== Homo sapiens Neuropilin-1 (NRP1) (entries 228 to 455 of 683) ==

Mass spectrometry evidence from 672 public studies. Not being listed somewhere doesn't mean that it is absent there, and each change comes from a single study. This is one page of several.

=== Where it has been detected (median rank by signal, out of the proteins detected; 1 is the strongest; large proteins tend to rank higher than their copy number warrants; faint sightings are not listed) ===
• A549 cells (Homo sapiens with Influenza B virus)  #2800 of 5300 (1 study)
• placental villi  #2100 of 3200 (1 study)
• prefrontal cortex  #3500 of 8500 (1 study)
• CD4+CCR6+ T cells  #2700 of 5000 (1 study)
• luminal progenitor cells  #2900 of 5800 (1 study)
• melanoma  #3300 of 7400 (2 studies, 2600 to 3900)
• Caco-2 cells  #3300 of 7400 (1 study)
• temporal artery  #2500 of 4200 (1 study)
• ovarian tumor  #3300 of 7700 (2 studies, 3000 to 3700)
• vertebra  #2900 of 5700 (1 study)
• cerebral organoids  #3400 of 7500 (3 studies, 3300 to 5100)
• Calu-3 cells  #3300 of 7400 (1 study)
• ES-2 cells  #2700 of 4800 (1 study)
• Flp-In 293 cells  #3400 of 7700 (1 study)
• SK-N-SH cells (Homo sapiens with West Nile virus)  #2200 of 3200 (1 study)
• liver metastasis  #3300 of 7000 (1 study)
• Caco-2 cells (Homo sapiens with Severe acute respiratory syndrome coronavirus 2)  #3400 of 7400 (1 study)
• esophagus  #2700 of 4600 (2 studies, 1700 to 3700)
• HFFF2 cells (Homo sapiens with Human betaherpesvirus 5)  #3300 of 6800 (1 study)
• MelJuso cells  #2300 of 3400 (1 study)
• urinary bladder  #2700 of 4600 (1 study)
• RPTEC/TERT1 cells  #2600 of 4000 (1 study)
• mature monocyte-derived dendritic cells (Homo sapiens with human herpesvirus 1)  #2500 of 3800 (1 study)
• A375 cells  #3200 of 6200 (5 studies, 1800 to 5500)
• BT-20 cells  #3700 of 8100 (1 study)
• U2OS cells  #3800 of 8700 (3 studies, 2900 to 5800)
• peripheral blood leukemia cells  #3100 of 5600 (1 study)
• cholangiocytes  #3600 of 7500 (1 study)
• tumor pericytes  #3100 of 5600 (1 study)
• liver  #2900 of 4900 (12 studies, middle half 2200 to 3000)
• cortical organoids  #2900 of 4800 (1 study)
• MRC-5 cells (Homo sapiens with Simian adenovirus Y25 with Severe acute respiratory syndrome coronavirus 2)  #3200 of 5900 (1 study)
• liver spheroids  #3200 of 5900 (1 study)
• white matter  #3500 of 6900 (1 study)
• stem cell-derived cardiomyocyte aggregates  #2600 of 4000 (1 study)
• monocyte-derived mature dendritic cells (Homo sapiens with Human alphaherpesvirus 2)  #2600 of 3900 (1 study)
• N/TERT-1 keratinocytes  #3500 of 6900 (1 study)
• meibomian gland carcinoma cells  #2600 of 3800 (1 study)
• tonsil  #3000 of 5000 (1 study)
• fibroblasts (Homo sapiens with human cytomegalovirus)  #3500 of 6600 (1 study)
• SK-N-SH cells (Homo sapiens with Severe acute respiratory syndrome coronavirus 2)  #2900 of 4600 (1 study)
• metastatic pancreatic ductal adenocarcinoma tumor  #3600 of 7000 (1 study)
• Calu-3 cells (Homo sapiens with Severe acute respiratory syndrome coronavirus 2)  #3700 of 7400 (1 study)
• NCI-H660 cells  #4300 of 9500 (1 study)
• medulloblastoma  #4000 of 8200 (1 study)
• HLE-B3 cells  #3000 of 4600 (1 study)
• medulloblastoma tumor  #4000 of 8300 (1 study)
• craniopharyngioma  #3200 of 5300 (1 study)
• iPSC-derived neural cells  #4100 of 8300 (1 study)
• ovarian carcinoma  #3000 of 4400 (1 study)
• MCF-7 cells  #3800 of 7100 (10 studies, middle half 2500 to 4700)
• HCCLM3 cells  #3500 of 5800 (1 study)
• GAMG cells  #3800 of 7000 (2 studies, 2700 to 4900)
• SK-N-BE(2)-C cells  #3100 of 4700 (1 study)
• pelvis  #3400 of 5400 (1 study)
• kidney tubular epithelial cells  #4400 of 9200 (1 study)
• RKO cells  #3900 of 7300 (1 study)
• SK-N-BE(2) cells  #3800 of 6800 (2 studies, 3500 to 4100)
• RCC4 cells  #3700 of 6300 (1 study)
• DU145 cells  #3700 of 6200 (2 studies, 3600 to 3800)
• KYSE-270 cells  #4300 of 8300 (1 study)
• OECM-1 cells  #3800 of 6700 (1 study)
• T-REx-293 cells  #4500 of 8900 (1 study)
• exocrine pancreas  #3900 of 6700 (1 study)
• midbrain organoids  #3800 of 6300 (1 study)
• PEO1 cells  #3800 of 6300 (1 study)
• TT cells  #4300 of 8100 (1 study)
• BT-474 cells  #4200 of 7300 (2 studies, 3300 to 5000)
• synovial fibroblasts  #3800 of 6000 (1 study)
• SCaBER cells  #3600 of 5400 (1 study)
• PANC-1 cells  #4200 of 7500 (4 studies, 3400 to 4400)
• GSC456 glioblastoma stem cells  #4100 of 7000 (1 study)
• SH-SY5Y cells  #4300 of 7500 (3 studies, 3100 to 4800)
• pelvis bone marrow  #3700 of 5500 (1 study)
• tumor  #4000 of 6200 (1 study)
• pancreas  #4000 of 6400 (2 studies, 3700 to 4400)
• H441 cells  #4400 of 7700 (2 studies, 3700 to 5200)
• Huh7 cells (Homo sapiens with MERS coronavirus)  #4200 of 6900 (1 study)
• NCI-H2030 cells  #4100 of 6500 (2 studies, 2800 to 5400)
• ARPE-19 cells  #4700 of 8300 (1 study)
• pancreatic islets  #4300 of 6900 (1 study)
• KM12L4a cells  #3900 of 5600 (1 study)
• KM12C cells  #4300 of 6800 (1 study)
• head and neck squamous cell carcinoma tumor  #5000 of 9200 (1 study)
• 22Rv1 cells  #4200 of 6100 (2 studies, 3300 to 5000)
• A673 cells  #4300 of 6300 (1 study)
• HEK293 cells  #4600 of 7200 (13 studies, middle half 4000 to 4700)
• HCT116 cells  #4600 of 7200 (3 studies, 2900 to 6000)
• HEK293T cells  #4800 of 7800 (5 studies, 3700 to 5300)
• 1321N1 cells  #5700 of 11000 (1 study)
• KM12SM cells  #4500 of 6700 (1 study)
• KM12 cells  #4500 of 6700 (1 study)
• MD55A3 cells  #4900 of 7700 (1 study)
• HAP1 cells  #5100 of 8100 (2 studies, 4700 to 5500)
• DLD-1 cells  #5400 of 8900 (3 studies, 3100 to 6100)
• Flp-In T-REx 293 cells  #5200 of 8300 (1 study)
• DAOY cells  #4800 of 7000 (1 study)
• EBC-1 cells  #4900 of 7100 (1 study)
• HEK293 Flp-In cells  #5400 of 8400 (1 study)
• PSN1 cells  #5700 of 8900 (1 study)
• BLM cells  #5300 of 7700 (1 study)
• embryoid bodies  #5800 of 9000 (1 study)
• SNU-C5 cells  #5500 of 8000 (1 study)
• embryonic stem cells  #6000 of 9000 (1 study)
• SNU-C5 cells (Homo sapiens with Escherichia coli)  #6100 of 9100 (1 study)

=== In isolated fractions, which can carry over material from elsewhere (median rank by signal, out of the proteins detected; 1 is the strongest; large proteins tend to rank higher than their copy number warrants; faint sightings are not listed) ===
• pancreatic stellate cells, cell surface  #12 of 1800 (1 study)
• TOM-1 cells, cell surface  #14 of 2300 (1 study)
• fibroblasts, culture medium  #12 of 1300 (1 study)
• HFFF-TERT fibroblasts, cell surface  #16 of 1900 (2 studies, 13 to 19)
• HF-TERT fibroblasts, cell surface (Homo sapiens with human cytomegalovirus)  #21 of 1700 (1 study)
• hTERT-RPE1 cells, culture medium  #20 of 540 (1 study)
• CD14+ monocytes, cell surface  #28 of 500 (1 study)
• SUP-B15 cells, cell surface  #66 of 2300 (1 study)
• MDA-MB-231 cells, cell surface  #26 of 170 (1 study)
• MDA-MB-231 cells, culture medium  #100 of 2700 (3 studies, 78 to 120)
• H1975 cells, culture medium  #62 of 640 (1 study)
• RPE-1 cells, culture medium  #51 of 410 (1 study)
• endometrial stromal cells, culture medium  #66 of 620 (1 study)
• A549 cells, culture medium  #160 of 2900 (2 studies, 150 to 170)
• trophectoderm stem cells, extracellular vesicles  #140 of 2300 (1 study)
• HCC4006 cells, culture medium  #90 of 850 (1 study)
• NBL-S cells, plasma membrane  #230 of 4800 (1 study)
• PANC-1 cells, cell surface  #140 of 1400 (1 study)
• PC-3 cells, extracellular vesicles  #110 of 1000 (3 studies, 87 to 890)
• iPSC-derived cardiomyocytes, culture medium  #150 of 1500 (1 study)
• HaCaT cells, cell surface  #130 of 1100 (1 study)
• B-ALL cell lines, cell surface  #120 of 750 (1 study)
• WI-26 fibroblasts, culture medium  #190 of 2000 (1 study)
• vascular smooth muscle cells, extracellular vesicles  #270 of 3900 (1 study)
• MDA-MB-231 cells, extracellular vesicles  #170 of 1500 (4 studies, 100 to 430)
• ASC52telo cells, extracellular vesicles  #270 of 3700 (1 study)
• mesenchymal stromal cells, extracellular vesicles  #210 of 2200 (1 study)
• N/TERT keratinocytes, cell surface  #240 of 2800 (1 study)
• LN-308 cells, culture medium  #150 of 1100 (1 study)
• THP-1 macrophages, culture medium  #160 of 1200 (1 study)
• bone marrow mesenchymal stromal cells, culture medium  #210 of 1900 (1 study)
• glioblastoma cells, culture medium  #240 of 2400 (1 study)
• HCC4011 cells, culture medium  #140 of 850 (1 study)
• HS-5 cells, culture medium  #220 of 1900 (1 study)
• LS1034 cells, culture medium  #380 of 5700 (1 study)
• blood vessel organoids, secretome  #110 of 510 (1 study)
• SW480 cells, culture medium  #310 of 3700 (2 studies, 230 to 390)
• dental pulp stem cells, culture medium  #250 of 2300 (1 study)
• colorectal cancer organoids, culture medium  #320 of 3700 (1 study)
• H3255 cells, culture medium  #160 of 840 (1 study)
• brain microvascular endothelial cells, extracellular vesicles  #250 of 2200 (2 studies, 230 to 280)
• MRC-5 cells, membranes  #300 of 2800 (1 study)
• PANC-1 cells, culture medium  #230 of 1600 (3 studies, 84 to 550)
• AsPC-1 cells, culture medium  #220 of 1300 (1 study)
• cardiac progenitor cells, extracellular vesicles  #180 of 960 (2 studies, 170 to 200)
• SUIT-2 cells, culture medium  #260 of 1900 (1 study)
• blood plasma, depleted of abundant proteins  #240 of 1600 (5 studies, 130 to 580)
• breast fibroblasts, extracellular vesicles  #210 of 1100 (1 study)
• adipose-derived stem cells, culture medium  #160 of 700 (1 study)
• HEK293 cells, culture medium  #230 of 1300 (1 study)
• adipose-derived mesenchymal stromal cells, culture medium  #190 of 880 (3 studies, 180 to 410)
• stem cells from human exfoliated deciduous teeth, culture medium  #310 of 2100 (1 study)
• NB-19 cells, culture medium  #190 of 750 (1 study)
• HEK293T cells, extracellular vesicles  #320 of 2100 (3 studies, 280 to 530)
• RPE1 cells, chromatin  #470 of 4600 (1 study)
• PANC-1 cells, extracellular vesicles  #350 of 2500 (1 study)
• MCF-7 cells, extracellular vesicles  #320 of 2000 (2 studies, 180 to 450)
• lung cancer cell lines, culture medium  #460 of 4100 (1 study)
• cancer-associated fibroblasts, culture medium  #450 of 4100 (1 study)
• T128 cells, cell surface  #380 of 2800 (1 study)
• iPSC-derived astrocytes, extracellular vesicles  #440 of 3600 (1 study)
• monocyte-derived macrophages, culture medium  #220 of 930 (1 study)
• blood serum, depleted of abundant proteins  #250 of 1100 (3 studies, 140 to 270)
• adipocytes, culture medium  #310 of 1600 (1 study)
• neuroblastoma xenograft, plasma membrane  #510 of 4300 (1 study)
• MDA-MB-468 cells, culture medium  #390 of 2400 (1 study)
• fibroblasts, organelles  #660 of 6700 (1 study)
• BV-173 cells, cell surface  #400 of 2500 (1 study)
• A549 cells, early endosomes (Homo sapiens with Influenza A virus)  #700 of 7400 (1 study)
• RKO cells, culture medium  #380 of 2200 (1 study)
• iPSC-derived astrocytes, extracellular vesicles (Homo sapiens with JC polyomavirus)  #490 of 3600 (1 study)
• endothelial cells, extracellular vesicles  #280 of 1100 (1 study)
• mesenchymal stem cells, culture medium  #270 of 950 (1 study)
• placental mesenchymal stromal cells, extracellular vesicles  #260 of 880 (1 study)
• fibroblasts, organelles (Homo sapiens with Murine respirovirus)  #710 of 6700 (1 study)
• REH cells, cell surface  #420 of 2300 (1 study)
• LAPC-4 cells, extracellular vesicles  #700 of 5600 (1 study)
• HEK293T cells, culture medium  #370 of 1600 (1 study)
• KM12L4a cells, culture medium  #490 of 2700 (1 study)
• colorectal cancer cell lines, culture medium  #600 of 4100 (1 study)
• adipocytes, mitochondria  #430 of 2000 (1 study)
• myoblasts, membranes  #540 of 3000 (1 study)
• pancreatic cancer cell lines, culture medium  #580 of 2900 (2 studies, 440 to 710)
• pancreatic stellate cells, culture medium  #500 of 2100 (1 study)
• SK-N-AS cells, plasma membrane  #720 of 4400 (1 study)
• SK-N-BE(2)-C cells, plasma membrane  #770 of 4900 (1 study)
• glioblastoma cells, mitochondria-associated membranes  #1000 of 7500 (1 study)
• A549 cells, late endosomes (Homo sapiens with Influenza A virus)  #1100 of 7200 (1 study)
• BxPC-3 cells, culture medium  #650 of 2600 (1 study)
• engineered vascular tissue, soluble extract  #1200 of 8100 (1 study)
• LNCaP cells, extracellular vesicles  #840 of 3800 (1 study)
• PC-3 cells, membranes  #920 of 4600 (1 study)
• pancreatic ductal adenocarcinoma cells, secretome  #770 of 3100 (1 study)
• engineered vascular tissue, ECM-enriched extract (guanidine)  #1300 of 7800 (1 study)
• nasal epithelial cells, mucus  #940 of 4000 (1 study)
• IMR-90 cells, insoluble fraction  #1300 of 7300 (1 study)
• HNSCC cell lines, culture medium  #830 of 3000 (1 study)
• bronchial epithelial cells, mucus  #1000 of 4000 (1 study)
• fibroblasts, nucleus  #1400 of 6600 (1 study)
• fibroblasts, nucleus (Homo sapiens with Murine respirovirus)  #1400 of 6600 (1 study)
• MDA-MB-231 cells, membranes  #1200 of 4300 (1 study)
• NB-EBC1 cells, plasma membrane  #1300 of 5000 (1 study)

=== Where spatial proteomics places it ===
• plasma membrane  Flp-In 293 cells, U2OS cells, HEK293 cells, SGBS preadipocytes, iNeurons
• endoplasmic reticulum (UniProt gives secreted and mitochondrion)  A549 cells

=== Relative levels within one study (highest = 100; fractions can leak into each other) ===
• central nervous system cancer cell lines 100, thyroid cancer cells 70, prostate cancer cell lines 65, kidney cancer cell lines 57, down to haematopoietic and lymphoid cancer cell lines 8
• hCMEC/D3 cells plasma membrane 100, hCMEC/D3 cells crude membranes 54, HBMEC/ciB cells plasma membrane 37, HBMEC/ciB cells crude membranes 25
• BT-549 cells 100, HCC1187 cells 75, HCC1954 cells 56, HCC70 cells 49, down to LCC2 cells 16
• HCC38 cells 100, HCC1143 cells 95, BT-20 cells 80, CAL-51 cells 78, down to T47D cells 28
• BT-549 cells 100, HCC1599 cells 73, MDA-MB-231 cells 60, HCC1937 cells 33, down to SUM185PE cells 21
• foreskin fibroblasts 100, embryoid bodies 8, induced pluripotent stem cells 5
• foreskin fibroblasts 100, embryoid bodies 24, embryonic stem cells 19
• foreskin fibroblasts 100, embryoid bodies 44, embryonic stem cells 18
• A-498 cells 100, Caki-1 cells 52, ECRF24 cells 30, Caki-2 cells 13, down to ACHN cells 11
• TOM-1 cells cell surface 100, SUP-B15 cells cell surface 16, REH cells cell surface 2, BV-173 cells cell surface 2, down to RS4;11 cells cell surface 1
• SUP-B15 cells 100, Kasumi-10 cells 61, TMD5 cells 28, NALM-16 cells 23, down to RPMI-8402 cells 3
• SU.86.86 cells 100, TT cells 34, KYSE-270 cells 34
• fractions of trophectoderm stem cells: extracellular vesicles 100, nanovesicles 7, whole 3
• RPE1 cells 100, U2OS cells 14, HEK293T cells 7, HCT116 cells 3
• SNU-387 cells 100, PLC/PRF/5 cells 65, Huh7 cells 44, PH5CH hepatocytes 40, down to SNU-182 cells 2
• AsPC-1 cells 100, PANC-1 cells 54, HPAC cells 27, SW1990 cells 17, down to MIA PaCa-2 cells 6
• LNCaP cells 100, GAMG cells 24, A549 cells 20, MCF7 cells 4, down to K562 cells 1
• SNU-387 cells 100, PLC/PRF/5 cells 64, Huh7 cells 44, PH5CH cells 39, down to SNU-182 cells 2
• NCI-H1975 cells culture medium 100, NCI-H1437 cells culture medium 63, NCI-H23 cells culture medium 6